**Ccz1 (Vacuolar fusion protein CCZ1 homolog), Mus musculus**

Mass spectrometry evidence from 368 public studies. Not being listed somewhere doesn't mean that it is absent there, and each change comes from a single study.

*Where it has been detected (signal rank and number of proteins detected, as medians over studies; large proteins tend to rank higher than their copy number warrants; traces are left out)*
* quadriceps muscle	rank 680 of 3100 (1 study)
* RAW264.7 cells (Mus musculus with Streptococcus suis)	rank 850 of 2800 (1 study)
* liver-recruited macrophages	rank 1300 of 4600 (1 study)
* peritoneal macrophages	rank 1800 of 6800 (1 study)
* kidney tubules	rank 1700 of 6100 (2 studies)
* γδT17 cells	rank 1700 of 6100 (1 study)
* splenic red pulp macrophages	rank 1700 of 6400 (1 study)
* gastric epithelial cells	rank 1400 of 4400 (1 study)
* cortex	rank 1900 of 6700 (1 study)
* B cells	rank 2000 of 6800 (2 studies, 1600 to 2400)
* late 1-cell embryo	rank 1800 of 5200 (2 studies, 1600 to 2000)
* lung neutrophils	rank 1600 of 4000 (2 studies, 890 to 2300)
* lung adenocarcinoma cells	rank 1900 of 5500 (1 study)
* cultured microglia	rank 2100 of 7000 (1 study)
* thalamus	rank 2400 of 8800 (1 study)
* forebrain	rank 2300 of 7600 (1 study)
* late 2-cell embryo	rank 1900 of 5200 (2 studies, 1500 to 2300)
* MII oocytes	rank 1900 of 5200 (2 studies, 1600 to 2200)
* circle of Willis	rank 1700 of 4000 (1 study)
* marginal zone B cells	rank 1900 of 4900 (1 study)
* splenic marginal zone B cells	rank 1900 of 4900 (1 study)
* bone marrow inflammatory monocytes	rank 2200 of 6700 (1 study)
* fibroblasts	rank 2500 of 7900 (1 study)
* MH22a cells	rank 2200 of 6300 (1 study)
* colon	rank 2500 of 8200 (4 studies, 1600 to 4300)
* ileum	rank 2200 of 6100 (1 study)
* dentate gyrus	rank 2000 of 4700 (1 study)
* reprogrammed hepatocytes	rank 1800 of 3800 (1 study)
* reticulocytes	rank 1400 of 2500 (1 study)
* tenocytes	rank 2300 of 6200 (1 study)
* ML-1 cells	rank 2500 of 7000 (1 study)
* Hoxb8-derived neutrophils	rank 1900 of 3900 (1 study)
* proximal colon	rank 2400 of 5900 (1 study)
* distal colon	rank 2400 of 6000 (1 study)
* Th2 cells	rank 2600 of 7200 (2 studies, 2200 to 3000)
* colon epithelial cells	rank 2600 of 6800 (3 studies, 2400 to 4200)
* embryo head	rank 2700 of 7400 (1 study)
* activated B cells	rank 2800 of 7800 (2 studies, 2400 to 3200)
* AML cells	rank 2400 of 5600 (1 study)
* intestinal epithelial cells	rank 2700 of 7300 (1 study)
* activated splenocytes	rank 2200 of 5000 (1 study)
* embryonic cerebral cortex	rank 2500 of 6200 (2 studies, 1400 to 3500)
* podocytes	rank 2400 of 5500 (2 studies, 2200 to 2500)
* peritoneal mast cells	rank 2200 of 4700 (1 study)
* morula	rank 2100 of 4300 (2 studies, 1800 to 2500)
* colon (Mus musculus with Citrobacter rodentium)	rank 2200 of 4700 (1 study)
* peritoneal exudate cells	rank 2300 of 4700 (1 study)
* NSC-34 cells	rank 2600 of 6300 (1 study)
* Hoxb8-derived macrophages	rank 2400 of 5100 (2 studies, 1800 to 3000)
* right ventricle	rank 2300 of 4900 (1 study)
* pancreatic islets	rank 2600 of 5900 (5 studies, 1300 to 3600)
* bone marrow-derived macrophages	rank 2600 of 6300 (6 studies, 1800 to 3200)
* CGR8 cells	rank 2600 of 6000 (1 study)
* AML12 cells	rank 2200 of 4100 (3 studies, 2000 to 3900)
* neocortex	rank 2500 of 5100 (1 study)
* testis	rank 3200 of 8400 (5 studies, 2300 to 3900)
* MutuDC cells	rank 2800 of 6400 (1 study)
* cortical neurons (Mus musculus with West Nile virus)	rank 2400 of 4800 (1 study)
* cerebral cortex	rank 2900 of 6800 (7 studies, 2100 to 3400)
* skin fibroblasts	rank 2600 of 5400 (1 study)
* microglia	rank 2800 of 6300 (7 studies, 480 to 4100)
* round spermatids	rank 2700 of 6100 (2 studies, 2700 to 2800)
* liver sinusoidal endothelial cells	rank 2800 of 6500 (1 study)
* brain	rank 2700 of 6000 (28 studies, middle half 2400 to 3600)
* thymus	rank 3100 of 7900 (2 studies, 3000 to 3300)
* synovial fluid cells	rank 2000 of 3100 (1 study)
* skeletal muscle	rank 2800 of 6100 (2 studies, 2600 to 3000)
* bEnd.3 cells	rank 2600 of 5300 (2 studies, 2300 to 3000)
* femur	rank 2800 of 6200 (1 study)
* spinal cord macrophages	rank 3300 of 8400 (1 study)
* macrophages	rank 2700 of 5500 (2 studies, 1800 to 3600)
* brain endothelial cells	rank 2700 of 5500 (3 studies, 2100 to 5000)
* liver endothelial cells	rank 2400 of 4100 (1 study)
* embryo	rank 2700 of 5400 (2 studies, 2600 to 2900)
* B16-F10 cells	rank 3200 of 7400 (1 study)
* embryonic stem cells	rank 2700 of 5300 (18 studies, middle half 2300 to 3200)
* diaphragm	rank 2900 of 6100 (1 study)
* embryonic fibroblasts	rank 3100 of 6900 (9 studies, middle half 2800 to 3200)
* spleen B cells	rank 2900 of 5900 (2 studies, 2800 to 3000)
* Hoxb8 progenitor cells	rank 2600 of 4800 (1 study)
* midbrain	rank 2700 of 5100 (1 study)
* B16 cells	rank 2800 of 5600 (1 study)
* blood progenitor cells	rank 3400 of 8300 (1 study)
* somites	rank 3300 of 7500 (1 study)
* bone marrow neutrophils	rank 2300 of 3800 (2 studies)
* blood basophils	rank 2300 of 3700 (1 study)
* cortical astrocytes	rank 3100 of 6500 (1 study)
* prefrontal cortex	rank 3000 of 6200 (3 studies, 2600 to 3300)
* pelvis	rank 3000 of 6100 (1 study)
* hepatoma cells	rank 3500 of 8600 (1 study)
* calvaria	rank 2600 of 4600 (1 study)
* visceral adipose tissue	rank 3600 of 8700 (1 study)
* nucleus pulposus	rank 2500 of 4300 (1 study)
* pluripotent stem cells	rank 3200 of 7000 (1 study)
* subcutaneous adipose tissue	rank 3600 of 8700 (1 study)
* forearm bone	rank 3100 of 6400 (1 study)
* N9 microglia	rank 3100 of 6300 (1 study)
* glomeruli	rank 3900 of 9700 (1 study)
* glomerular endothelial cells	rank 2500 of 4000 (1 study)
* anterior presomitic mesoderm	rank 3500 of 7500 (1 study)
* cortical neurons	rank 3000 of 5800 (6 studies, 2200 to 3900)
* immortalized macrophages	rank 2800 of 4900 (1 study)
* gastruloids	rank 2800 of 5000 (1 study)
* heart left ventricle	rank 2800 of 5000 (3 studies, 2200 to 3000)
* hippocampal neurons	rank 3400 of 7300 (2 studies, 3100 to 3800)
* spinal cord neural stem cells	rank 2900 of 5400 (1 study)
* retina	rank 3300 of 6700 (2 studies, 2900 to 3700)
* muscle	rank 2400 of 3500 (1 study)
* gastrocnemius muscle	rank 2600 of 4300 (2 studies, 1800 to 3500)
* hypothalamus	rank 3300 of 6700 (4 studies, 2600 to 4000)
* oocytes	rank 2500 of 3700 (3 studies, 1700 to 3300)
* striatum	rank 3100 of 5700 (5 studies, 2700 to 3300)
* liver	rank 3100 of 5700 (43 studies, middle half 2400 to 3300)
* calvarial osteoblasts	rank 2800 of 4800 (1 study)
* preosteoclasts	rank 3000 of 5600 (1 study)
* ovary	rank 3400 of 6900 (2 studies, 1900 to 4800)
* posterior presomitic mesoderm	rank 3500 of 7400 (1 study)
* corpus callosum	rank 2900 of 5100 (2 studies, 2900 to 3000)
* soleus muscle	rank 2900 of 4900 (2 studies, 2500 to 3200)
* submandibular gland	rank 2600 of 3900 (1 study)
* lung	rank 3400 of 6600 (11 studies, middle half 2500 to 3800)
* KPK cells	rank 2500 of 3700 (1 study)
* C2C12 cells	rank 3200 of 6100 (2 studies, 2600 to 3900)
* epididymal white adipose tissue	rank 3400 of 6700 (2 studies, 3200 to 3600)
* cytotoxic T cells	rank 3400 of 6600 (5 studies, 2600 to 3600)
* natural killer cells	rank 2800 of 4600 (2 studies, 2700 to 3000)
* hippocampus	rank 3100 of 5500 (19 studies, middle half 2300 to 3400)
* frontal cortex	rank 2700 of 4200 (1 study)
* kidney	rank 3300 of 6300 (12 studies, middle half 3000 to 3500)
* sublingual gland	rank 2600 of 3900 (1 study)
* blood myeloid cells	rank 3300 of 6000 (1 study)
* Ba/F3 cells	rank 3100 of 5300 (2 studies, 2900 to 3300)
* gonadal white adipocytes	rank 3700 of 7600 (1 study)
* heart	rank 3300 of 5900 (6 studies, 2100 to 4500)
* spleen	rank 3800 of 7500 (9 studies, middle half 2900 to 3900)
* T cells	rank 3800 of 7400 (1 study)
* immortalized bone marrow-derived macrophages	rank 2900 of 4400 (1 study)
* CD4+ T cells	rank 3700 of 7100 (6 studies, 3200 to 4600)
* cardiomyocytes	rank 3300 of 5800 (2 studies, 2900 to 3800)
* primary neurons	rank 4200 of 9200 (1 study)
* pancreas	rank 3800 of 7400 (2 studies, 3600 to 4000)
* small intestine	rank 3400 of 6000 (2 studies, 3200 to 3600)
* IMG microglial cells	rank 3900 of 7700 (2 studies, 3600 to 4200)
* sperm	rank 2900 of 4200 (1 study)
* CD8+ T cells	rank 3700 of 6900 (9 studies, middle half 3500 to 4400)
* neuroblastoma tumor	rank 4000 of 8200 (2 studies, 3900 to 4200)
* cultured hippocampal neurons	rank 3000 of 4400 (1 study)
* astrocytes	rank 3700 of 6800 (2 studies, 3300 to 4000)
* nucleus accumbens	rank 3300 of 5400 (1 study)
* sciatic nerve	rank 3800 of 7000 (3 studies, 1800 to 4500)
* bone marrow	rank 3900 of 7600 (2 studies, 3500 to 4400)
* intestinal organoids	rank 3300 of 5300 (2 studies, 2700 to 3900)
* spinal cord stem cell cultures	rank 3200 of 4900 (1 study)
* lung fibroblasts	rank 3900 of 7100 (1 study)
* subcutaneous white adipose tissue	rank 3600 of 6100 (3 studies, 2900 to 4000)
* thoracic aorta	rank 4100 of 7900 (1 study)
* head	rank 3600 of 5800 (1 study)
* large intestine	rank 4000 of 7300 (1 study)
* Neuro-2a cells	rank 4000 of 7200 (2 studies, 3200 to 4900)
* lymph node T cells	rank 4000 of 7000 (1 study)
* NIH-3T3 cells	rank 3900 of 6800 (2 studies, 3300 to 4600)
* LLC cells	rank 3500 of 5500 (1 study)
* hepatocytes	rank 4000 of 7100 (2 studies, 3800 to 4200)
* pericytes	rank 3400 of 5000 (1 study)
* aorta	rank 3300 of 4800 (1 study)
* cerebellum	rank 3900 of 6500 (4 studies, 3100 to 4300)
* Th17 cells	rank 3700 of 6000 (1 study)
* gonadal adipose tissue	rank 3900 of 6400 (1 study)
* hematopoietic progenitor cells	rank 4000 of 6600 (1 study)
* spermatocytes	rank 4100 of 7000 (1 study)
* mini-oocytes	rank 3900 of 6000 (1 study)
* BV-2 cells	rank 3900 of 6200 (3 studies, 3200 to 4100)
* adipose tissue	rank 4000 of 6500 (1 study)
* spermatogonia	rank 4300 of 7300 (1 study)
* glomerulus	rank 4300 of 7200 (2 studies, 3500 to 5200)
* Hepa 1-6 cells	rank 4500 of 7800 (1 study)
* stomach	rank 4500 of 7700 (3 studies, 3500 to 4700)
* colon epithelium (Mus musculus with Citrobacter rodentium)	rank 4200 of 6300 (1 study)
* E0771 cells	rank 4100 of 6000 (1 study)
* brown adipose tissue	rank 4100 of 6100 (3 studies, 2600 to 4200)
* mast cells	rank 4300 of 6600 (1 study)
* paw skin	rank 4500 of 6900 (2 studies, 4400 to 4500)
* dorsal root ganglion	rank 5100 of 8800 (2 studies, 4700 to 5400)
* intestine	rank 4900 of 8000 (1 study)
* muscle stem cells	rank 4600 of 6900 (1 study)
* pancreatic cancer cells	rank 4800 of 7100 (1 study)
* MIN6 cells	rank 5300 of 8300 (1 study)
* kidney glomerulus	rank 5500 of 8800 (1 study)

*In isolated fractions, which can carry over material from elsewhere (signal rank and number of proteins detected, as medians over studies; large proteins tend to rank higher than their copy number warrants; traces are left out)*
* RAW264.7 cells, phagosomes	rank 440 of 2800 (1 study)
* bone marrow-derived macrophages, phagosomes	rank 420 of 2100 (1 study)
* liver, membranes	rank 1000 of 3400 (1 study)

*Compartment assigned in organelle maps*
* cytoplasm (UniProt gives lysosome)	liver

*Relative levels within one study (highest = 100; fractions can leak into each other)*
* cultured microglia 100, microglia 57, BV-2 cells 49
* fractions of neural stem cells: cytosol 100, whole 77, nucleus 30

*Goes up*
* sorted CD45-intermediate B220-intermediate IgM-negative pro- and pre-B cell precursors from bone marrow of mice; leukemia with heterozygous mutant IL7R vs control pro/pre-B cells: 1.6-fold (n=3)
* mouse E14Tg2a embryonic stem cells; epiblast-like stem cells (72 h) vs 2iL ground state: 1.5-fold (n=3)
* mouse E14Tg2a embryonic stem cells; 2iL to serum/LIF for 1 day vs 2iL: 1.6-fold (n=3)
* mouse E14Tg2a embryonic stem cells; 2iL to serum/LIF for 3 days vs 2iL: 1.5-fold (n=3)
* neutrophils differentiated from mouse Hoxb8 cells for 4 days vs mouse Hoxb8 cell-derived progenitors, before differentiation; day 4 neutrophils vs day 0 progenitors, control cells: 1.7-fold (n=3)
* mini-gut organoids grown from mouse Lgr5+ intestinal stem cells in Matrigel; differentiated enterocyte-like state (Wnt inhibition with IWP-2) vs crypt-like state (Wnt stimulation with CHIR99021): 2.9-fold (n=3)
* mini-gut organoids grown in Matrigel from mouse Lgr5+ intestinal stem cells; differentiated (Wnt inhibition, IWP-2) vs crypt-like (Wnt stimulation, CHIR99021): 2.9-fold (n=3)
* mouse kidney medullary (KM) cells; ethanol vs untreated, in wild-type cells: quantified only in WT EtOH (n=3)
* oocytes isolated from mouse ovaries; postnatal day 15 vs day 10: 1.8-fold (n=6)
* pancreatic islets of female mice; beta-cell Vps41 knockout vs floxed control: 1.9-fold (n=3)
* sorted male germ cells from mouse testis; zygotene vs leptotene spermatocytes: 2.3-fold (n=3)

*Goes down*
* EpCAM+ colonic epithelial cells sorted from distal colon of C57BL/6 mice; wild-type C. rodentium-attached cells (6 dpi) vs uninfected: 1.5-fold (n=3)
* EpCAM+ colonic epithelial cells sorted from distal colon of C57BL/6 mice; CRM12 C. rodentium-attached cells (6 dpi) vs uninfected: 1.4-fold (n=3)
* immortalized mouse embryonic fibroblasts; Clpp knockout vs control, both with non-targeting siRNA: quantified only in control (n=3)
* immortalized mouse embryonic fibroblasts; Lonp1 siRNA knockdown (48 h) vs non-targeting siRNA: quantified only in control (n=3)
* immortalized mouse embryonic fibroblasts; Clpp knockout plus Lonp1 knockdown vs control: quantified only in control (n=3)

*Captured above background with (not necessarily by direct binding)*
* anti-HA pull-downs from immortalized mouse embryonic fibroblasts; LysoTag lysosome IP vs mock IP, wild-type VPS35: 8.7-fold (n=6)
* anti-HA pull-downs from immortalized mouse embryonic fibroblasts; LysoTag lysosome IP vs mock IP, VPS35 D620N: 16-fold (n=6)
* anti-HA pull-downs from homozygous VPS35 D620N knock-in mouse embryonic fibroblasts; LysoTag lysosome IP vs mock IP: 7.8-fold (n=6)
* lysosomal immunoprecipitates from doxycycline-inducible Cas9 mouse embryonic fibroblasts expressing TMEM192 tags; TMEM192-3xHA Lyso-IP vs TMEM192-2xFlag control IP: 2.8-fold (n=4)
* anti-HA lysosome immunoprecipitates from mouse Neuro-2a neuroblastoma cells; TMEM192-3xHA anti-HA LysoIP vs untagged background, cells without human APOE: 18-fold (n=3)
* anti-HA lysosome immunoprecipitates from mouse Neuro-2a neuroblastoma cells; TMEM192-3xHA anti-HA LysoIP vs untagged background, cells expressing human APOE3: 29-fold (n=3)
* anti-HA lysosome immunoprecipitates from mouse Neuro-2a neuroblastoma cells; TMEM192-3xHA anti-HA LysoIP vs untagged background, cells expressing human APOE4: 97-fold (n=3)

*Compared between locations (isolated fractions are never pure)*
* extracellular vesicles from mouse 4T1 breast cancer cells; MoVes vs small EVs: 2.5-fold lower (n=3)
* extracellular vesicles from mouse 4T1 breast cancer cells; MoVes vs large EVs: 2.9-fold lower (n=3)
* Mus musculus; dorsal spinal cord vs dorsal root ganglia: 2-fold higher (n=6)
* mouse neural stem cells; nucleus vs whole cell input: 2.5-fold lower (n=4)
* mouse neural stem cells; nucleus vs cytosol: 3.4-fold lower (n=4)

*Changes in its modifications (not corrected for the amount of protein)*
* S264 phosphorylation (Q8C1Y8): mouse 3T3-L1 adipocytes differentiated in culture; chronic insulin vs untreated, both insulin-stimulated: 2-fold lower (n=4)
* S264 phosphorylation (Q8C1Y8): mouse 3T3-L1 adipocytes differentiated in culture; dexamethasone vs untreated, both insulin-stimulated: 1.6-fold lower (n=4)
* S264 phosphorylation (Q8C1Y8): mouse 3T3-L1 adipocytes differentiated in culture; dexamethasone vs untreated, both unstimulated: 1.6-fold lower (n=4)